## Proteins in small extracellular vesicles from unirradiated immortalized human breast fibroblasts (label-free) [1-383 of 1149]

Small extracellular vesicles were collected by differential ultracentrifugation from the culture medium of immortalized fibroblasts derived from healthy human breast reduction tissue. These cells were not irradiated and serve as the baseline for studying how radiotherapy alters stromal vesicle cargo. Proteins were quantified by label-free mass spectrometry.

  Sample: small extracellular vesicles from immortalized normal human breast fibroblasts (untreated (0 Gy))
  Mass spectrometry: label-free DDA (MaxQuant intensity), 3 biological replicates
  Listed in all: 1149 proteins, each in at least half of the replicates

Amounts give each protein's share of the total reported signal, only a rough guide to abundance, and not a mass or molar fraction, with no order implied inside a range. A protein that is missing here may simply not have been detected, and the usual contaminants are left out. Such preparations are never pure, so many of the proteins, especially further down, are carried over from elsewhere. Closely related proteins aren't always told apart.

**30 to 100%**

| gene | known location |
| --- | --- |
| FN1 | secreted and extracellular space |

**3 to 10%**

| symbol | known location |
| --- | --- |
| ACTB | cytoplasm and cytoskeleton |
| COL1A1 | secreted and extracellular space |
| COL6A3 | secreted and extracellular space |

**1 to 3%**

| gene | known location |
| --- | --- |
| COL12A1 | secreted and extracellular space |
| COL1A2 | secreted and extracellular space |
| COL6A1 | secreted and extracellular space |
| COL6A2 | secreted and extracellular space |
| EDIL3 | secreted |
| EMILIN1 | secreted and extracellular space |
| LAMB1 | secreted and extracellular space |
| LAMC1 | secreted and extracellular space |
| LGALS3BP | secreted and extracellular space |
| THBS1 | secreted and cell surface |
| VIM | cytoplasm and cytoskeleton |

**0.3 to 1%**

| symbol | known location |
| --- | --- |
| ACTC1/ACTA1 | cytoplasm and cytoskeleton |
| C1R | secreted and cell surface |
| C1S | secreted and cell surface |
| CFI | secreted and extracellular space |
| CLTC | cytoplasmic vesicle membrane and membrane |
| DYNC1H1 | cytoplasm and cytoskeleton |
| FASN | cytoplasm and melanosome |
| FBN1 | secreted and extracellular space |
| FLNA | cytoplasm and cell cortex |
| FLNC | cytoplasm and membrane |
| HSPG2 | secreted and extracellular space |
| LAMA2 | secreted and extracellular space |
| LAMA4 | secreted and extracellular space |
| LRP1 | cell membrane and membrane |
| MFGE8 | membrane and secreted |
| MMP2 | secreted and extracellular space |
| NID1 | secreted and extracellular space |
| PCOLCE | secreted |
| PKM | cytoplasm and nucleus |
| PLEC | cytoplasm and cytoskeleton |
| PXDN | secreted and extracellular space |
| TGFBI | secreted and extracellular space |
| TUBA1B/TUBA4A | cytoplasm and cytoskeleton |
| VCAN | secreted and extracellular space |
| VCP | cytoplasm and cytosol |

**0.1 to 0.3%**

| gene | known location |
| --- | --- |
| ACLY | cytoplasm and cytosol |
| AEBP1 | secreted and cytoplasm |
| AGRN | secreted and extracellular space |
| ANPEP | cell membrane |
| ANXA2/ANXA2P2 | secreted and extracellular space |
| ANXA5 |  |
| ANXA6 | cytoplasm and melanosome |
| CAD | cytoplasm and nucleus |
| CD63 | cell membrane and lysosome |
| CD81 | cell membrane and basolateral cell membrane |
| CEMIP | nucleus and cytoplasm |
| CLU | secreted and cytoplasm |
| COL3A1 | secreted and extracellular space |
| COPA | cytoplasm and Golgi |
| EEF1A1/EEF1A1P5 | cytoplasm and nucleus |
| EEF2 | cytoplasm and nucleus |
| FBLN2 | secreted and extracellular space |
| FBN2 | secreted and extracellular space |
| FTH1 | cytoplasm and lysosome |
| FTL | cytoplasmic vesicle and autophagosome |
| GAPDH | cytoplasm and cytosol |
| GPC1 | cell membrane and endosome |
| H4C1 | nucleus and chromosome |
| HAPLN1 | secreted and extracellular space |
| HSP90AB1 | cytoplasm and melanosome |
| HSPA8 | cytoplasm and melanosome |
| HSPB1 | cytoplasm and nucleus |
| HTRA1 | cell membrane and secreted |
| IGLL5/IGLC1 | secreted and cell membrane |
| LTBP1 | secreted and extracellular space |
| MAMDC2 | secreted and extracellular space |
| MVP | cytoplasm and nucleus |
| MYH9 | cytoplasm and cytoskeleton |
| OLFML3 | secreted |
| PAPPA | secreted |
| PLOD1 | rough endoplasmic reticulum membrane |
| PSMA1 | cytoplasm and nucleus |
| PSMA3 | cytoplasm and nucleus |
| PSMA4 | cytoplasm and nucleus |
| PSMA5 | cytoplasm and nucleus |
| PSMA6 | cytoplasm and nucleus |
| PSMA7 | cytoplasm and nucleus |
| PSMB1 | cytoplasm and nucleus |
| PSMB5 | cytoplasm and nucleus |
| PSMD2 |  |
| PTX3 | secreted |
| RPS27A | cytoplasm and nucleus |
| RPS3 | cytoplasm and nucleus |
| RPS4X | cytoplasm and nucleus |
| SDCBP | cell junction and focal adhesion |
| SERPINE2 | secreted and extracellular space |
| SLIT2 | secreted |
| SPTAN1 | cytoplasm and cytoskeleton |
| SPTBN1 | cytoplasm and cytoskeleton |
| THBS3 |  |
| TIMP2 | secreted |
| TNC | secreted and extracellular space |
| TUBB | cytoplasm and cytoskeleton |

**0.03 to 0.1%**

| gene name | known location |
| --- | --- |
| ABI3BP | secreted |
| ACTN1 | cytoplasm and cytoskeleton |
| ACTN4 | nucleus and cytoplasm |
| ACTR1A | cytoplasm and cytoskeleton |
| ACTR3 | cytoplasm and cytoskeleton |
| ADAMTSL1 | secreted and extracellular space |
| ALDOA | cytoplasm and myofibril |
| ANXA1 | nucleus and cytoplasm |
| APP | cell membrane and membrane |
| BGN | secreted and extracellular space |
| C3 | secreted and cell surface |
| CAMK2D | cell membrane and sarcolemma |
| CAV1 | Golgi and cell membrane |
| CCBE1 | secreted |
| CCT2 | cytoplasm |
| CCT3 | cytoplasm |
| CCT4 | cytoplasm and melanosome |
| CCT5 | cytoplasm and cytoskeleton |
| CCT6A | cytoplasm |
| CCT7 | cytoplasm |
| CCT8 | cytoplasm and cytoskeleton |
| CD44 | cell membrane and cell projection |
| CD59 | cell membrane and secreted |
| CD9 | cell membrane and membrane |
| CFB | secreted and cell surface |
| CLDN11 | cell junction and tight junction |
| CLEC11A | cytoplasm and secreted |
| COL5A2 | secreted and extracellular space |
| COPB1 | cytoplasm and Golgi |
| COPB2 | cytoplasm and cytosol |
| COPG1 | cytoplasm and Golgi |
| CPB2 | secreted |
| CSPG4 | cell membrane and apical cell membrane |
| CTSB | lysosome and melanosome |
| DCN | secreted and extracellular space |
| DCTN1 | cytoplasm and cytoskeleton |
| DPYSL2 | cytoplasm and cytosol |
| EEF1G |  |
| EFEMP2 | secreted and extracellular space |
| EIF3A | cytoplasm |
| EIF3C/EIF3CL | cytoplasm |
| EIF3L | cytoplasm |
| EIF4A1/EIF4A2 | cytoplasm and perinuclear region |
| ENO1 | cytoplasm and cell membrane |
| FBLN1 | secreted and extracellular space |
| FBLN7 | secreted and extracellular space |
| FSCN1 | cytoplasm and cytosol |
| GANAB | endoplasmic reticulum and Golgi |
| GARS1 | cytoplasm and cell projection |
| GFPT1 |  |
| GLUD1/GLUD2 | mitochondrion and endoplasmic reticulum |
| GREM1 | secreted |
| H2AC20/H2AC18 | nucleus and chromosome |
| H2BC13/H2BC14/H2BC15/… | nucleus and chromosome |
| H3-7/H3-5 | nucleus and chromosome |
| HECTD3 | cytoplasm and perinuclear region |
| HSPA5 | endoplasmic reticulum and melanosome |
| IGF2R | Golgi and endosome membrane |
| INS/INS-IGF2 | secreted |
| ITGB1 | cell membrane and cell projection |
| LAMA5 | secreted and extracellular space |
| LAMP1 | lysosome and endosome membrane |
| LDHA | cytoplasm |
| LOXL2 | secreted and extracellular space |
| LRRC17 | secreted and extracellular space |
| MXRA5 | secreted |
| MYOF | cell membrane and nucleus |
| NID2 | secreted and extracellular space |
| NRP1 | secreted and mitochondrion |
| NT5E | cell membrane |
| P4HB | endoplasmic reticulum and melanosome |
| PABPC1/PABPC3 | cytoplasm and stress granule |
| PCDHGC4/PCDHGB4/PCDHGB5/… | cell membrane |
| PDCD6IP | cytoplasm and cytosol |
| PLOD3 | rough endoplasmic reticulum and endoplasmic reticulum |
| POSTN | Golgi and secreted |
| PRKDC | nucleus and nucleolus |
| PSMA2 | cytoplasm and nucleus |
| PSMB2 | cytoplasm and nucleus |
| PSMB3 | cytoplasm and nucleus |
| PSMB4 | cytoplasm and nucleus |
| PSMB6 | cytoplasm and nucleus |
| PSMB7 | cytoplasm and nucleus |
| PSMB8 | cytoplasm and nucleus |
| PSMC1 | cytoplasm and nucleus |
| PSMC2 | cytoplasm |
| PSMC3 | cytoplasm and nucleus |
| PSMC4 | cytoplasm and nucleus |
| PSMC5 | cytoplasm and nucleus |
| PSMC6 | cytoplasm and nucleus |
| PSMD1 |  |
| PSMD11 | nucleus and cytoplasm |
| PSMD13 |  |
| PSMD3 |  |
| PSMD6 |  |
| PSMD7 |  |
| QSOX1 | Golgi and secreted |
| RAB7A | cytoplasmic vesicle and phagosome membrane |
| RACK1 | cell membrane and cytoplasm |
| RPL11 | nucleus and nucleolus |
| RPL12 | cytoplasm |
| RPL13 | cytoplasm |
| RPL14 | cytoplasm |
| RPL15 | cytoplasm |
| RPL18 | cytoplasm and cytosol |
| RPL21 | cytoplasm and cytosol |
| RPL23 | cytoplasm |
| RPL27 | cytoplasm and cytosol |
| RPL3 | nucleus and nucleolus |
| RPL35A | cytoplasm |
| RPL4 | cytoplasm |
| RPL5 | cytoplasm and nucleus |
| RPL6 | cytoplasm and cytosol |
| RPL7 | cytoplasm |
| RPL7A | cytoplasm |
| RPLP0/RPLP0P6 | nucleus and cytoplasm |
| RPLP2 |  |
| RPS11 | cytoplasm and nucleus |
| RPS13 | cytoplasm and nucleus |
| RPS15A | cytoplasm and nucleus |
| RPS16 | cytoplasm and nucleus |
| RPS18 | cytoplasm |
| RPS19 | cytoplasm and nucleus |
| RPS2 | cytoplasm and nucleus |
| RPS3A | cytoplasm and nucleus |
| RPS5 | cytoplasm and nucleus |
| RPS8 | cytoplasm and membrane |
| RPS9 | cytoplasm and nucleus |
| RPSA | cell membrane and cytoplasm |
| RTN4 | endoplasmic reticulum and cell membrane |
| RUVBL1 | nucleus and nucleoplasm |
| RUVBL2 | nucleus and nucleoplasm |
| SAA4 | secreted |
| SERPINE1 | secreted |
| SOD3 | secreted and extracellular space |
| SSC5D | secreted and cytoplasm |
| TCP1 | cytoplasm and cytosol |
| TENM3 | cell membrane and cell projection |
| THBS2 |  |
| THY1 | cell membrane |
| TLN1 | cell projection and ruffle membrane |
| TUBB4B | cytoplasm and cytoskeleton |
| UBA1 | cytoplasm and mitochondrion |
| UBR4 | cytoplasm and cytoskeleton |
| UGP2 | cytoplasm |
| USP24 |  |
| USP9X/USP9Y | cytoplasm and cytosol |

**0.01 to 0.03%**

| gene | known location |
| --- | --- |
| ACTR2 | cytoplasm and cytoskeleton |
| ADAM10 | cell membrane and Golgi |
| ALDH16A1 |  |
| ALDH18A1 | mitochondrion |
| ANGPTL2 | secreted |
| ANXA11 | cytoplasm and melanosome |
| ANXA4 | zymogen granule membrane |
| AP2A1 | cell membrane and membrane |
| AP2B1 | cell membrane and membrane |
| AP2M1 | cell membrane and membrane |
| APEH | cytoplasm |
| APOE | secreted and extracellular space |
| ARCN1 | cytoplasm and Golgi |
| ARPC1B | cytoplasm and cytoskeleton |
| ARPC2 | cytoplasm and cytoskeleton |
| ARPC4 | cytoplasm and cytoskeleton |
| ATP1A1 | cell membrane and basolateral cell membrane |
| ATP6V1A | cytoplasm and cytosol |
| BMP1 | Golgi and secreted |
| C2 | secreted and cell surface |
| CAP1 | cell membrane |
| CD151 | cell membrane |
| CFH | secreted |
| COL5A1 | secreted and extracellular space |
| COLGALT1 | endoplasmic reticulum |
| CRTAP | secreted and extracellular space |
| CTSK | lysosome and secreted |
| CYFIP1 | cytoplasm and perinuclear region |
| DARS1 | cytoplasm and cytosol |
| DCTN2 | cytoplasm and cytoskeleton |
| DERA | cytoplasm and cytoplasmic granule |
| DNPEP | cytoplasm |
| DYNC1I2 | cytoplasm and cytoskeleton |
| DYNC1LI1 | cytoplasm and chromosome |
| EIF3B | cytoplasm and stress granule |
| EIF3D | cytoplasm |
| EIF3E | cytoplasm and nucleus |
| EIF3F | cytoplasm |
| EIF3H | cytoplasm |
| EIF3I | cytoplasm |
| EIF3M | cytoplasm |
| ENPP2 | secreted |
| EPRS1 | cytoplasm and cytosol |
| EXT1 | Golgi and endoplasmic reticulum |
| FBH1 | nucleus and chromosome |
| FLNB | cytoplasm and cell cortex |
| FST | secreted and nucleus |
| FUCA2 | secreted |
| GBA1 | lysosome |
| GGH | secreted and extracellular space |
| GNAI2 | cytoplasm and cytoskeleton |
| GNB2/GNB4 | cytoplasm and perinuclear region |
| GYS1 |  |
| HLA-A | cell membrane and endoplasmic reticulum |
| HSP90AA1 | nucleus and cytoplasm |
| HSP90B1 | endoplasmic reticulum and sarcoplasmic reticulum lumen |
| IARS1 | cytoplasm and cytosol |
| IFITM3 | cell membrane and late endosome membrane |
| IPO7 | cytoplasm and nucleus |
| ITGA5 | cell membrane and cell junction |
| KIF5B | cytoplasm and cytoskeleton |
| KPNB1 | cytoplasm and nucleus |
| LAMB2 | secreted and extracellular space |
| LAP3 | cytoplasm |
| LGALS1 | secreted and extracellular space |
| LOX | secreted and extracellular space |
| MCM2 | nucleus and chromosome |
| MFAP2 | secreted and extracellular space |
| MFAP4 | secreted and extracellular space |
| MME | cell membrane |
| MMP1 | secreted and extracellular space |
| MYL12A/MYL12B |  |
| MYL6 |  |
| MYO1C | cytoplasm and nucleus |
| NONO | nucleus and nucleolus |
| NPM1 | nucleus and nucleolus |
| NQO1 | cytoplasm and cytosol |
| OLFML1 | secreted |
| OLFML2B | secreted |
| P3H1 | endoplasmic reticulum and secreted |
| PAMR1 | secreted |
| PFKP | cytoplasm |
| PGLYRP2 | secreted and membrane |
| PPIA | cytoplasm and secreted |
| PRDX4 | cytoplasm and endoplasmic reticulum |
| PRSS23 | secreted |
| PSMD12 |  |
| PSMD14 |  |
| PSMD8 |  |
| PTGFRN | endoplasmic reticulum and Golgi |
| RAN | nucleus and cytoplasm |
| RPL10 | cytoplasm |
| RPL10A | cytoplasm |
| RPL13A | cytoplasm |
| RPL17 | cytoplasm |
| RPL18A | cytoplasm |
| RPL19 | cytoplasm |
| RPL24 | cytoplasm |
| RPL27A | cytoplasm |
| RPL28 | cytoplasm |
| RPL30 | cytoplasm |
| RPL31 | cytoplasm |
| RPL32 | cytoplasm |
| RPL34 | cytoplasm and cytosol |
| RPL36 | cytoplasm and cytosol |
| RPL37A | cytoplasm |
| RPL8 | cytoplasm |
| RPL9 | cytoplasm |
| RPS12 | cytoplasm and nucleus |
| RPS17 | cytoplasm and nucleus |
| RPS20 | cytoplasm |
| RPS23 | cytoplasm and cytosol |
| RPS25 | cytoplasm |
| RPS26/RPS26P11 | cytoplasm and cytosol |
| RPS6 | cytoplasm and nucleus |
| RPS7 | cytoplasm and cytoskeleton |
| SCARB2 | lysosome |
| SEPTIN2 | cytoplasm and cytoskeleton |
| SERPINH1 | endoplasmic reticulum |
| SHC1 | cytoplasm and cell junction |
| SLC1A5 | cell membrane and melanosome |
| SND1 | cytoplasm and nucleus |
| SRGN | cytoplasmic granule and cytolytic granule |
| SRPX | cell surface |
| STOM | cell membrane and cytoplasm |
| SVEP1 | secreted and nucleus |
| TKT |  |
| TPP2 | cytoplasm and nucleus |
| TSPAN4 | cell membrane |
| TTYH3 | cell membrane |
| TUBB3 | cytoplasm and cytoskeleton |
| VARS1 |  |
| VAT1 | cytoplasm and mitochondrion |
| VCL | cell membrane and cell junction |
| WDR1 | cytoplasm and cytoskeleton |
| XRCC5 | nucleus and nucleolus |
| XRCC6 | nucleus and chromosome |
| YWHAZ | cytoplasm and melanosome |

Secreted extracellular matrix dominates the top of the list: fibronectin, collagens of types I, VI and XII, laminins, fibrillin-1 and perlecan, consistent with the matrix that fibroblasts deposit and that co-pellets with vesicles during ultracentrifugation. Complement C1r, C1s and factor I, which fibroblasts secrete, also rank high, alongside vesicle-associated proteins such as lactadherin and galectin-3-binding protein. The preparation therefore reflects vesicles plus co-isolated secreted proteins, not purified vesicle membranes alone.